Title: RPS17B (Small ribosomal subunit protein eS17B) in Saccharomyces cerevisiae [P14127]

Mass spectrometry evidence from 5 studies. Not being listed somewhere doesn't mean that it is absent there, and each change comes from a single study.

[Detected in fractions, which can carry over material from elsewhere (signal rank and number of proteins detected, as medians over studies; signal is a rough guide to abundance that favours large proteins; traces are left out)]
- cultured cells, nucleus  #180 of 3400 (1 study)
- cultured cells, chromatin  #290 of 4600 (1 study)
- cultured cells, vacuolar membrane  #380 of 2600 (1 study)

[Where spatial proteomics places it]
- ribosome  yeast cells

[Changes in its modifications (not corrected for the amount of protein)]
- S125 phosphorylation (P14127): starvation vs exponential growth [Saccharomyces cerevisiae BY4741 cells]: 1.7-fold higher (n=2)
- S89 phosphorylation (P14127): starvation vs exponential growth [Saccharomyces cerevisiae BY4741 cells]: 1.7-fold lower (n=2)